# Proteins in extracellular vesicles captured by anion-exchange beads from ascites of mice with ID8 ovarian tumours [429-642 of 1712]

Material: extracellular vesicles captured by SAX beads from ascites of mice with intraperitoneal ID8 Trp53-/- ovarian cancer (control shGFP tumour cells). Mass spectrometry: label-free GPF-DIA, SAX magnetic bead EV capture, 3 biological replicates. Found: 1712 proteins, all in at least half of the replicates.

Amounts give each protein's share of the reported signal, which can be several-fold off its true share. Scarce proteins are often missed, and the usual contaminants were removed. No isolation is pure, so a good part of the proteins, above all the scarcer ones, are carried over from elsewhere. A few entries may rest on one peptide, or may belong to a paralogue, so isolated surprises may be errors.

| gene name | name | abundance (ppm) | seen in | known location |
| --- | --- | --- | --- | --- |
| Stat1 | Signal transducer and activator of transcription 1 | 110 | 3/3 | cytoplasm and nucleus |
| Ruvbl1 | RuvB-like 1 | 110 | 3/3 | nucleus and nucleoplasm |
| C8g | Complement component C8 gamma chain | 110 | 3/3 | secreted and target cell membrane |
| Mcam | Cell surface glycoprotein MUC18 | 110 | 3/3 | membrane |
| Ddb1 | DNA damage-binding protein 1 | 110 | 3/3 | cytoplasm and nucleus |
| Psmc4 | 26S proteasome regulatory subunit 6B | 110 | 3/3 | cytoplasm and nucleus |
| Hdgf | Hepatoma-derived growth factor | 110 | 3/3 | nucleus and cytoplasm |
| Efemp1 | EGF-containing fibulin-like extracellular matrix protein 1 | 110 | 3/3 | secreted and extracellular space |
| Rpl4 | Large ribosomal subunit protein uL4 | 110 | 3/3 | cytoplasm |
| Pcna | Proliferating cell nuclear antigen | 110 | 3/3 | nucleus |
| Ywhaq | 14-3-3 protein theta | 110 | 3/3 | cytoplasm |
| Psmc6 | 26S proteasome regulatory subunit 10B | 110 | 3/3 | cytoplasm and nucleus |
| Ppm1g | Protein phosphatase 1G | 110 | 3/3 | nucleus and membrane |
| Spta1 | Spectrin alpha chain, erythrocytic 1 | 110 | 3/3 | cytoplasm and cytoskeleton |
| Eif5 | Eukaryotic translation initiation factor 5 | 110 | 3/3 | cytoplasm |
| Sf3b3 | Splicing factor 3B subunit 3 | 110 | 3/3 | nucleus |
| Ahsa1 | Activator of 90 kDa heat shock protein ATPase homolog 1 | 110 | 3/3 | cytoplasm and cytosol |
| Rbbp7 | Histone-binding protein RBBP7 | 110 | 3/3 | nucleus |
| Vcam1 | Vascular cell adhesion protein 1 | 110 | 3/3 | cell membrane and secreted |
| Rbfox1 | RNA binding protein fox-1 homolog 1 | 110 | 3/3 | nucleus and cytoplasm |
| Postn | Periostin | 110 | 3/3 | Golgi and secreted |
| Bin2 | Bridging integrator 2 | 110 | 3/3 | cytoplasm and cell projection |
| Pdgfra | Platelet-derived growth factor receptor alpha | 110 | 3/3 | cell membrane and cell projection |
| P03987 | Ig gamma-3 chain C region | 110 | 3/3 | cell membrane and secreted |
| Ank1 | Ankyrin-1 | 110 | 3/3 | cytoplasm and cytoskeleton |
| Pcolce | Procollagen C-endopeptidase enhancer 1 | 110 | 3/3 | secreted |
| Tpm4 | Tropomyosin alpha-4 chain | 110 | 3/3 | cytoplasm and cytoskeleton |
| Cops2 | COP9 signalosome complex subunit 2 | 110 | 3/3 | cytoplasm and nucleus |
| Rpl18 | Large ribosomal subunit protein eL18 | 110 | 3/3 | cytoplasm and cytosol |
| Carhsp1 | Calcium-regulated heat stable protein 1 | 110 | 3/3 | cytoplasm and p-body |
| Colec11 | Collectin-11 | 100 | 3/3 | secreted |
| Csf1 | Macrophage colony-stimulating factor 1 | 100 | 3/3 | cell membrane and secreted |
| Gapvd1 | GTPase-activating protein and VPS9 domain-containing protein 1 | 100 | 3/3 | membrane and endosome |
| Eif4g1 | Eukaryotic translation initiation factor 4 gamma 1 | 100 | 3/3 | cytoplasm and nucleus |
| Acly | ATP-citrate synthase | 100 | 3/3 | cytoplasm and cytosol |
| Dkk3 | Dickkopf-related protein 3 | 100 | 3/3 | secreted |
| Trim28 | Transcription intermediary factor 1-beta | 100 | 3/3 | nucleus |
| Vasn | Vasorin | 100 | 3/3 | membrane |
| Nudcd2 | NudC domain-containing protein 2 | 100 | 3/3 | chromosome and centromere |
| Usp15 | Ubiquitin carboxyl-terminal hydrolase 15 | 100 | 3/3 | cytoplasm and nucleus |
| Rack1 | Small ribosomal subunit protein RACK1 | 100 | 3/3 | cell membrane and cytoplasm |
| Cilp | Cartilage intermediate layer protein 1 | 100 | 3/3 | secreted and extracellular space |
| Ilf2 | Interleukin enhancer-binding factor 2 | 100 | 3/3 | nucleus and nucleolus |
| Kif26a | Kinesin-like protein KIF26A | 100 | 2/3 | cytoplasm and cytoskeleton |
| Pkdcc | Extracellular tyrosine-protein kinase PKDCC | 99 | 3/3 | secreted and Golgi |
| Tufm | Elongation factor Tu, mitochondrial | 99 | 3/3 | mitochondrion |
| Dars1 | Aspartate--tRNA ligase, cytoplasmic | 99 | 3/3 | cytoplasm |
| Eif5a | Eukaryotic translation initiation factor 5A-1 | 99 | 3/3 | cytoplasm and nucleus |
| Rpl30 | Large ribosomal subunit protein eL30 | 98 | 3/3 | cytoplasm |
| Rps16 | Small ribosomal subunit protein uS9 | 98 | 3/3 | cytoplasm and nucleus |
| Stoml3 | Stomatin-like protein 3 | 98 | 3/3 | cell membrane |
| Bpifa2 | BPI fold-containing family A member 2 | 97 | 2/3 | secreted |
| Sparc | SPARC | 97 | 3/3 | secreted and extracellular space |
| Abcc10 | ATP-binding cassette sub-family C member 10 | 97 | 3/3 | cell membrane and basolateral cell membrane |
| Pacsin2 | Protein kinase C and casein kinase substrate in neurons protein 2 | 96 | 3/3 | cytoplasm and cytoskeleton |
| Ifi204 | Interferon-activable protein 204 | 96 | 3/3 | nucleus and nucleolus |
| Hnrnpa3 | Heterogeneous nuclear ribonucleoprotein A3 | 95 | 3/3 | nucleus |
| Mcm3 | DNA replication licensing factor MCM3 | 95 | 3/3 | nucleus and chromosome |
| Sdc1 | Syndecan-1 | 95 | 3/3 | membrane and secreted |
| Wdr1 | WD repeat-containing protein 1 | 95 | 3/3 | cytoplasm and cytoskeleton |
| Dync1h1 | Cytoplasmic dynein 1 heavy chain 1 | 94 | 3/3 | cytoplasm and cytoskeleton |
| A1bg | Alpha-1B-glycoprotein | 94 | 3/3 | secreted |
| P01662 | Ig kappa chain V-III region ABPC 22/PC 9245 | 94 | 3/3 |  |
| Cct4 | T-complex protein 1 subunit delta | 93 | 3/3 | cytoplasm and melanosome |
| Sars1 | Serine--tRNA ligase, cytoplasmic | 93 | 3/3 | cytoplasm and nucleus |
| Psmc3 | 26S proteasome regulatory subunit 6A | 93 | 3/3 | cytoplasm and nucleus |
| Prdx2 | Peroxiredoxin-2 | 93 | 3/3 | cytoplasm |
| Bmp1 | Bone morphogenetic protein 1 | 93 | 3/3 | Golgi and secreted |
| Slc34a1 | Sodium-dependent phosphate transport protein 2A | 93 | 3/3 | apical cell membrane and cell membrane |
| Map4 | Microtubule-associated protein 4 | 92 | 3/3 | cytoplasm and cytoskeleton |
| Psmd6 | 26S proteasome non-ATPase regulatory subunit 6 | 92 | 3/3 |  |
| Csnk2a2 | Casein kinase II subunit alpha' | 92 | 3/3 | nucleus and cytoplasm |
| Dpy30 | Protein dpy-30 homolog | 92 | 2/3 | nucleus and Golgi |
| Adrm1 | Proteasomal ubiquitin receptor ADRM1 | 92 | 3/3 | cytoplasm and nucleus |
| Esd | S-formylglutathione hydrolase | 91 | 3/3 | cytoplasm and cytoplasmic vesicle |
| Eif3a | Eukaryotic translation initiation factor 3 subunit A | 91 | 3/3 | cytoplasm and cytoskeleton |
| Arf4 | ADP-ribosylation factor 4 | 90 | 3/3 | Golgi and membrane |
| Cpq | Carboxypeptidase Q | 90 | 3/3 | endoplasmic reticulum and Golgi |
| Eif2s1 | Eukaryotic translation initiation factor 2 subunit 1 | 90 | 3/3 | cytoplasm and stress granule |
| Mybbp1a | Myb-binding protein 1A | 90 | 3/3 | nucleus and nucleolus |
| Mbl2 | Mannose-binding protein C | 90 | 3/3 | secreted |
| Pdgfc | Platelet-derived growth factor C | 88 | 3/3 | cytoplasm and cytosol |
| Hydin | Hydrocephalus-inducing protein | 88 | 2/3 | cell projection and cilium |
| Ldha | L-lactate dehydrogenase A chain | 88 | 3/3 | cytoplasm |
| St8sia4 | CMP-N-acetylneuraminate-poly-alpha-2,8-sialyltransferase | 88 | 3/3 | Golgi and secreted |
| Gfpt1 | Glutamine--fructose-6-phosphate aminotransferase [isomerizing] 1 | 87 | 3/3 |  |
| Eif3d | Eukaryotic translation initiation factor 3 subunit D | 87 | 3/3 | cytoplasm |
| Nudt6 | Nucleoside diphosphate-linked moiety X motif 6 | 87 | 3/3 | cytoplasm and nucleus |
| Prkcsh | Glucosidase 2 subunit beta | 87 | 3/3 | endoplasmic reticulum |
| Fbl | rRNA 2'-O-methyltransferase fibrillarin | 87 | 3/3 | nucleus and nucleolus |
| Gspt1 | Eukaryotic peptide chain release factor GTP-binding subunit ERF3A | 87 | 3/3 |  |
| Uba1 | Ubiquitin-like modifier-activating enzyme 1 | 87 | 3/3 | cytoplasm and mitochondrion |
| Rangap1 | Ran GTPase-activating protein 1 | 86 | 3/3 | cytoplasm and nucleus |
| Il18bp | Interleukin-18-binding protein | 86 | 3/3 | secreted |
| Rpl15 | Large ribosomal subunit protein eL15 | 86 | 3/3 | cytoplasm |
| Cdhr1 | Cadherin-related family member 1 | 86 | 3/3 | cell membrane |
| Hmgb1 | High mobility group protein B1 | 86 | 3/3 | nucleus and cytoplasm |
| Rcc2 | Protein RCC2 | 85 | 3/3 | nucleus and nucleolus |
| Ptprf | Receptor-type tyrosine-protein phosphatase F | 84 | 3/3 | membrane |
| Ogfr | Opioid growth factor receptor | 84 | 3/3 | cytoplasm and nucleus |
| Spag9 | C-Jun-amino-terminal kinase-interacting protein 4 | 83 | 3/3 | cytoplasm and perinuclear region |
| Hmgn5 | High mobility group nucleosome-binding domain-containing protein 5 | 83 | 3/3 | nucleus |
| Adh5 | Alcohol dehydrogenase class-3 | 83 | 3/3 | cytoplasm |
| Chst12 | Carbohydrate sulfotransferase 12 | 82 | 3/3 | Golgi |
| P01629 | Ig kappa chain V-II region 2S1.3 | 82 | 2/3 |  |
| Wnt6 | Protein Wnt-6 | 81 | 3/3 | secreted and extracellular space |
| Capzb | F-actin-capping protein subunit beta | 81 | 3/3 | cytoplasm and cytoskeleton |
| Rps3 | Small ribosomal subunit protein uS3 | 81 | 3/3 | cytoplasm and nucleus |
| Rpl10a | Large ribosomal subunit protein uL1 | 80 | 3/3 | cytoplasm |
| Nop56 | Nucleolar protein 56 | 80 | 3/3 | nucleus and nucleolus |
| Cotl1 | Coactosin-like protein | 80 | 3/3 | cytoplasm and cytoskeleton |
| Arf5 | ADP-ribosylation factor 5 | 79 | 3/3 | Golgi and cytoplasm |
| Hspa2 | Heat shock-related 70 kDa protein 2 | 78 | 2/3 | cytoplasm and cytoskeleton |
| Tnpo1 | Transportin-1 | 78 | 3/3 | cytoplasm and nucleus |
| P01675 | Ig kappa chain V-VI region XRPC 44 | 78 | 3/3 |  |
| Procr | Endothelial protein C receptor | 78 | 3/3 | membrane |
| Tubb6 | Tubulin beta-6 chain | 78 | 3/3 | cytoplasm and cytoskeleton |
| Kazald1 | Kazal-type serine protease inhibitor domain-containing protein 1 | 77 | 2/3 | secreted and extracellular space |
| B4galt1 | Beta-1,4-galactosyltransferase 1 | 77 | 3/3 | Golgi and cell membrane |
| Tinagl1 | Tubulointerstitial nephritis antigen-like | 77 | 3/3 | secreted |
| Tie1 | Tyrosine-protein kinase receptor Tie-1 | 77 | 3/3 | cell membrane |
| Ppp1r7 | Protein phosphatase 1 regulatory subunit 7 | 77 | 3/3 | nucleus |
| Aars1 | Alanine--tRNA ligase, cytoplasmic | 77 | 3/3 | cytoplasm and nucleus |
| Aprt | Adenine phosphoribosyltransferase | 77 | 3/3 | cytoplasm |
| Khdrbs1 | KH domain-containing, RNA-binding, signal transduction-associated protein 1 | 76 | 3/3 | nucleus and cytoplasm |
| Cct8 | T-complex protein 1 subunit theta | 76 | 3/3 | cytoplasm and cytoskeleton |
| Etf1 | Eukaryotic peptide chain release factor subunit 1 | 76 | 3/3 | cytoplasm |
| Mcm4 | DNA replication licensing factor MCM4 | 76 | 3/3 | nucleus and chromosome |
| Gstp1 | Glutathione S-transferase P 1 | 76 | 3/3 | cytoplasm and mitochondrion |
| Rnf213 | E3 ubiquitin-protein ligase RNF213 | 76 | 3/3 | cytoplasm and cytosol |
| Nudc | Nuclear migration protein nudC | 76 | 3/3 | cytoplasm and cytoskeleton |
| St3gal1 | CMP-N-acetylneuraminate-beta-galactosamide-alpha-2,3-sialyltransferase 1 | 75 | 3/3 | Golgi and secreted |
| Nedd4 | E3 ubiquitin-protein ligase NEDD4 | 75 | 3/3 | cytoplasm and nucleus |
| Krt19 | Keratin, type I cytoskeletal 19 | 75 | 3/3 |  |
| H2bc7/H2bc3/H2bc12/… | Histone H2B type 1-F/J/L | 74 | 3/3 | nucleus and chromosome |
| Ranbp1 | Ran-specific GTPase-activating protein | 74 | 3/3 |  |
| C1qa | Complement C1q subcomponent subunit A | 74 | 3/3 | secreted and cell surface |
| Calm1/Calm2/Calm3 | Calmodulin-1 | 73 | 3/3 | cytoplasm and cytoskeleton |
| Axl | Tyrosine-protein kinase receptor UFO | 73 | 3/3 | cell membrane |
| Usp47 | Ubiquitin carboxyl-terminal hydrolase 47 | 73 | 3/3 | cytoplasm |
| Chst1 | Carbohydrate sulfotransferase 1 | 73 | 3/3 | Golgi |
| Tjp2 | Tight junction protein 2 | 72 | 3/3 | cell junction and adherens junction |
| Col4a1 | Collagen alpha-1(IV) chain | 72 | 3/3 | secreted and extracellular space |
| Lama4 | Laminin subunit alpha-4 | 72 | 3/3 | secreted and extracellular space |
| Ywhah | 14-3-3 protein eta | 72 | 3/3 | cytoplasm |
| Nbl1 | Neuroblastoma suppressor of tumorigenicity 1 | 72 | 3/3 | secreted |
| Nap1l1 | Nucleosome assembly protein 1-like 1 | 71 | 2/3 | nucleus and cytoplasm |
| Podxl | Podocalyxin | 71 | 3/3 | apical cell membrane and cell projection |
| Tcp1 | T-complex protein 1 subunit alpha | 71 | 3/3 | cytoplasm and cytosol |
| Usp7 | Ubiquitin carboxyl-terminal hydrolase 7 | 71 | 2/3 | nucleus and cytoplasm |
| Ptprg | Receptor-type tyrosine-protein phosphatase gamma | 70 | 3/3 | membrane |
| Serpine2 | Glia-derived nexin | 70 | 3/3 | secreted and extracellular space |
| Plxdc2 | Plexin domain-containing protein 2 | 70 | 3/3 | membrane |
| Eif3h | Eukaryotic translation initiation factor 3 subunit H | 70 | 3/3 | cytoplasm |
| Was | Actin nucleation-promoting factor WAS | 69 | 3/3 | cytoplasm and cytoskeleton |
| Psmd7 | 26S proteasome non-ATPase regulatory subunit 7 | 69 | 3/3 |  |
| Cttn | Src substrate cortactin | 69 | 3/3 | cytoplasm and cytoskeleton |
| F7 | Coagulation factor VII | 69 | 3/3 | secreted |
| Niban1 | Protein Niban 1 | 69 | 3/3 | cytoplasm and membrane |
| Sptan1 | Spectrin alpha chain, non-erythrocytic 1 | 69 | 3/3 | cytoplasm and cytoskeleton |
| Icam1 | Intercellular adhesion molecule 1 | 68 | 3/3 | membrane |
| Fkbp5 | Peptidyl-prolyl cis-trans isomerase FKBP5 | 68 | 3/3 | cytoplasm and nucleus |
| C8a | Complement component C8 alpha chain | 68 | 3/3 | secreted and target cell membrane |
| Akr1b1 | Aldo-keto reductase family 1 member B1 | 68 | 3/3 | cytoplasm |
| Lcp1 | Plastin-2 | 67 | 3/3 | cytoplasm and cytoskeleton |
| Get3 | ATPase GET3 | 67 | 3/3 | cytoplasm and endoplasmic reticulum |
| Kpna3 | Importin subunit alpha-4 | 67 | 3/3 | cytoplasm and nucleus |
| Itih5 | Inter-alpha-trypsin inhibitor heavy chain H5 | 66 | 3/3 | secreted |
| Tkt | Transketolase | 66 | 3/3 |  |
| Cd109 | CD109 antigen | 66 | 3/3 | cell membrane |
| Plec | Plectin | 66 | 3/3 | cytoplasm and cytoskeleton |
| Bclaf1 | Bcl-2-associated transcription factor 1 | 66 | 3/3 | cytoplasm and nucleus |
| Mucl2 | Mucin-like protein 2 | 66 | 3/3 | secreted and extracellular space |
| Fgfr1 | Fibroblast growth factor receptor 1 | 65 | 3/3 | cell membrane and nucleus |
| Clns1a | Methylosome subunit pICln | 65 | 3/3 | cytoplasm and cytosol |
| Rps15a | Small ribosomal subunit protein uS8 | 65 | 3/3 | cytoplasm and nucleus |
| Sptbn1 | Spectrin beta chain, non-erythrocytic 1 | 65 | 3/3 | cytoplasm and cytoskeleton |
| Azgp1 | Zinc-alpha-2-glycoprotein | 65 | 3/3 | secreted |
| Nrp1 | Neuropilin-1 | 64 | 3/3 | mitochondrion and cell membrane |
| Qsox2 | Sulfhydryl oxidase 2 | 64 | 3/3 | membrane |
| Hint1 | Adenosine 5'-monophosphoramidase HINT1 | 64 | 3/3 | cytoplasm and nucleus |
| Ldhb | L-lactate dehydrogenase B chain | 64 | 3/3 | cytoplasm and mitochondrion |
| Pdia6 | Protein disulfide-isomerase A6 | 64 | 3/3 | endoplasmic reticulum and cell membrane |
| Raly | RNA-binding protein Raly | 64 | 3/3 | nucleus |
| Mcm7 | DNA replication licensing factor MCM7 | 64 | 3/3 | nucleus and chromosome |
| Cops3 | COP9 signalosome complex subunit 3 | 64 | 3/3 | cytoplasm and nucleus |
| Birc6 | Dual E2 ubiquitin-conjugating enzyme/E3 ubiquitin-protein ligase BIRC6 | 64 | 3/3 | Golgi and endosome |
| Ctse | Cathepsin E | 64 | 3/3 | endosome |
| Aplp2 | Amyloid beta precursor like protein 2 | 64 | 3/3 | cell membrane and nucleus |
| Prpsap1 | Phosphoribosyl pyrophosphate synthase-associated protein 1 | 63 | 2/3 |  |
| Pcbp1 | Poly(rC)-binding protein 1 | 63 | 3/3 | nucleus and cytoplasm |
| Btf3l4 | Transcription factor BTF3 homolog 4 | 63 | 3/3 |  |
| Fgl2 | Fibroleukin | 63 | 3/3 | secreted |
| Eif3g | Eukaryotic translation initiation factor 3 subunit G | 63 | 3/3 | cytoplasm and nucleus |
| Orm1 | Alpha-1-acid glycoprotein 1 | 63 | 3/3 | secreted |
| L1cam | Neural cell adhesion molecule L1 | 63 | 3/3 | cell membrane and cell projection |
| Eif3l | Eukaryotic translation initiation factor 3 subunit L | 63 | 3/3 | cytoplasm |
| Atic | Bifunctional purine biosynthesis protein ATIC | 62 | 3/3 | cytoplasm and cytosol |
| Paics | Bifunctional phosphoribosylaminoimidazole carboxylase/phosphoribosylaminoimidazole succinocarboxamide synthetase | 62 | 3/3 |  |
| Fetub | Fetuin-B | 62 | 3/3 | secreted |
| Pgd | 6-phosphogluconate dehydrogenase, decarboxylating | 62 | 3/3 | cytoplasm |
| Adh1 | Alcohol dehydrogenase 1 | 61 | 3/3 | cytoplasm |
| Apoh | Beta-2-glycoprotein 1 | 61 | 3/3 | secreted |
| Myo7a | Unconventional myosin-VIIa | 61 | 3/3 | cytoplasm and cell cortex |
| S100a4 | Protein S100-A4 | 61 | 3/3 | secreted and nucleus |
| Ggh | Gamma-glutamyl hydrolase | 60 | 3/3 | secreted and extracellular space |
| Ruvbl2 | RuvB-like 2 | 60 | 3/3 | nucleus and nucleoplasm |
| Rpl3 | Large ribosomal subunit protein uL3 | 60 | 3/3 | nucleus and nucleolus |
| Fermt3 | Fermitin family homolog 3 | 60 | 3/3 | cell projection and podosome |
| Eif2s3x | Eukaryotic translation initiation factor 2 subunit 3, X-linked | 60 | 3/3 | cytoplasm and cytosol |
| Plb1 | Phospholipase B1, membrane-associated | 60 | 2/3 | apical cell membrane |
| B4galt5 | Beta-1,4-galactosyltransferase 5 | 60 | 3/3 | Golgi |
| Psmd5 | 26S proteasome non-ATPase regulatory subunit 5 | 60 | 3/3 |  |
| Rac2 | Ras-related C3 botulinum toxin substrate 2 | 60 | 3/3 | cytoplasm and membrane |